Serum bile acids in male Wistar rats after Roux-en-Y gastric bypass versus obese unoperated rats

Male Wistar rats made obese on a two-choice standard and high-fat diet either underwent Roux-en-Y gastric bypass or were left unoperated. After several weeks of recovery and stable weight loss in the operated animals, serum bile acids were measured with a targeted LC-MS/MS panel. Gastric bypass reroutes food past most of the stomach and the upper small intestine, changing how bile meets nutrients and how bile acids are reabsorbed.

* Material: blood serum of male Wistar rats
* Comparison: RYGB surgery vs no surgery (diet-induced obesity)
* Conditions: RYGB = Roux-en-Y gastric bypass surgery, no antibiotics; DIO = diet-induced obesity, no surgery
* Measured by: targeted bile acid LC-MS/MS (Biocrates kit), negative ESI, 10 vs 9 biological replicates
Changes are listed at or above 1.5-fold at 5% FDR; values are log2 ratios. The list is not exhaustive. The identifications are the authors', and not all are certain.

Of 19 compounds tested, 5 were higher and none lower in “RYGB” than in “DIO”.

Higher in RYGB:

| compound | log2 fold change | same direction in |
| --- | --- | --- |
| Glycodeoxycholic acid | +3.5 | 8/8 |
| Glycochenodeoxycholic acid | +3.3 | 10/10 |
| Glycocholic acid | +2.6 | 9/10 |
| beta-Muricholic acid | +1.9 | 10/10 |
| Glycolithocholic acid | +1.7 | 7/8 |

All five bile acids found to change rose after bypass, and four were glycine conjugates: glycodeoxycholic, glycochenodeoxycholic, glycocholic and glycolithocholic acid. β-Muricholic acid also increased. The unoperated comparison group had no sham surgery, and the bypass rats had lost weight and may eat differently, so these differences reflect the whole post-surgical state.